Title: Gametogenetin-binding protein 2 (Ggnbp2), Rattus norvegicus [A0A8L2QPK6]

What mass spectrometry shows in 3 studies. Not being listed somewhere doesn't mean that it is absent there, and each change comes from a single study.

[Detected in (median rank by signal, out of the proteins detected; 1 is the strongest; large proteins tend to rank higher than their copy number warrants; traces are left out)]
* INS-1E cells | #4500 of 10000 (1 study)
* testis | #3900 of 5600 (1 study)

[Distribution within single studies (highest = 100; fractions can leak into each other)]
* fractions of INS-1E cells: nucleus 100, membranes 76, whole 51, cytoplasm 36

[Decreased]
* thapsigargin 200 nM (4 h) vs untreated [rat INS-1E insulinoma cells]: 1.8-fold (n=2)

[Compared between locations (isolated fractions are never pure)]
* cytoplasm vs total lysate [Rattus norvegicus INS-1E cells]: 1.9-fold lower (n=3)
* nucleus vs total lysate [Rattus norvegicus INS-1E cells]: 1.9-fold higher (n=3)